Rattus norvegicus Dnph1 5-hydroxymethyl-dUMP N-hydrolase

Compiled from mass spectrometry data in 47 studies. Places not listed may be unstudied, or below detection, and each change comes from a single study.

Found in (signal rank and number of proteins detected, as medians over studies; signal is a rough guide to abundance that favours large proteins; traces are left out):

spermatids [rank 380 of 4200 (1 study)]
spermatocytes [rank 440 of 4300 (1 study)]
blood [rank 340 of 1400 (1 study)]
heart primordium [rank 910 of 7200 (1 study)]
RCS cells [rank 660 of 3400 (1 study)]
testis [rank 760 of 3000 (4 studies, 580 to 850)]
PC12 cells [rank 990 of 3600 (3 studies, 670 to 2300)]
primitive heart tube [rank 1600 of 7100 (1 study)]
INS-1 832/13 cells [rank 1100 of 3200 (1 study)]
oligodendrocyte precursor cells [rank 1300 of 3400 (1 study)]
lung [rank 2100 of 7600 (2 studies, 1800 to 2300)]
spleen [rank 1300 of 2600 (1 study)]
Sertoli cells [rank 1700 of 4400 (1 study)]
INS-1 cells [rank 1800 of 5000 (1 study)]
liver [rank 1600 of 3500 (8 studies, middle half 1400 to 1600)]
primary hepatocytes [rank 1300 of 2200 (1 study)]
heart [rank 1900 of 4400 (5 studies, 760 to 2900)]
INS-1E cells [rank 3000 of 10000 (1 study)]
kidney [rank 2400 of 6200 (4 studies, 1700 to 2900)]
trigeminal ganglion [rank 2100 of 4800 (1 study)]
spinal cord [rank 2300 of 4900 (3 studies, 1100 to 2600)]
hippocampus [rank 3000 of 8000 (3 studies, 2600 to 4500)]
cultured neuronal cells [rank 2800 of 6300 (1 study)]
astrocytes [rank 2200 of 3700 (1 study)]
brain [rank 2200 of 3500 (3 studies, 1600 to 2800)]
cerebral cortex [rank 2400 of 3900 (1 study)]
cardiomyocytes [rank 2500 of 4000 (1 study)]
heart left ventricle [rank 2600 of 3900 (1 study)]
medial prefrontal cortex [rank 2800 of 4500 (1 study)]
cerebellum molecular layer [rank 3100 of 5100 (1 study)]
right atrium [rank 3300 of 5700 (1 study)]
bone marrow mesenchymal stromal cells [rank 3800 of 7300 (1 study)]
cerebellar white matter [rank 3200 of 4900 (1 study)]
left atrium [rank 3500 of 5600 (1 study)]
neurointermediate lobe of pituitary [rank 4400 of 6800 (1 study)]

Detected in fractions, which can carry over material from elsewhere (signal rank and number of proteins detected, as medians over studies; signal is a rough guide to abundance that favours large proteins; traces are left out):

INS-1E cells, cytoplasm [rank 1300 of 6800 (1 study)]

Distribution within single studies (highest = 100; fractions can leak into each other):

testis 100, spleen 32, liver 28, kidney 14, down to brain 12
testis 100, lung 21, kidney 15, skeletal muscle 12
fractions of INS-1E cells: cytoplasm 100, whole 32, membranes 1

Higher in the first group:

7-day myotubes vs undifferentiated myoblasts, in membrane-enriched fraction of rat L6 myoblast cell line differentiated into myotubes: 1.3× (n=3)
ZSF1 obese HFpEF vs WKY control, in liver of rats: 1.6× (n=5)
Tbx18 transduction vs GFP transduction, in neonatal rat ventricular myocytes in culture: 1.4× (n=5)

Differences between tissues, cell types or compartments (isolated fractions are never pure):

cytoplasm vs total lysate, in Rattus norvegicus INS-1E cells: 2.5× higher (n=3)
membrane fraction vs total lysate, in Rattus norvegicus INS-1E cells: 31× lower (n=3)
testis vs liver, both fresh frozen, in Rattus norvegicus: 4.6× higher (n=4)
testis vs kidney, in Rattus norvegicus: 6.9× higher (n=4)